# Cupriavidus metallidurans CP_ATPgrasp_1 domain-containing protein (Rmet_1047)

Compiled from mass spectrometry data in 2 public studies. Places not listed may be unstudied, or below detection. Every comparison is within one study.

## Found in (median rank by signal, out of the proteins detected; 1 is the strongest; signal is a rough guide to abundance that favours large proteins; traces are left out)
cultured cells: #810 of 1900 (2 studies, 670 to 950)

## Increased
Cupriavidus metallidurans CH34 cells in mineral water; copper ions (4 days) vs untreated: 2.3× (n=3)

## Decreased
Cupriavidus metallidurans CH34 cells in mineral water; copper (24 h) vs untreated: 4× (n=3)
Cupriavidus metallidurans CH34 cells in mineral water; copper (5 days) vs untreated: 2.9× (n=3)